## Cricetulus griseus I79_006990 – Nucleolar complex protein 3 homolog

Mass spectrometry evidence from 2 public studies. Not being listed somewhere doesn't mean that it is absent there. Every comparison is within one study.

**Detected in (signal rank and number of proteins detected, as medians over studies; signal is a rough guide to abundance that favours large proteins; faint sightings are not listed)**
CHO-K1GS cells  #1600 of 4700 (1 study)
CHO-K1 cells  #2100 of 5000 (2 studies, 1900 to 2300)

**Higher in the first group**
monoclonal antibody-producing CHO-K1 cells grown in serum-free suspension culture; temperature shift to 31 °C (24 h after shift) vs 37 °C control: 1.8-fold (n=3)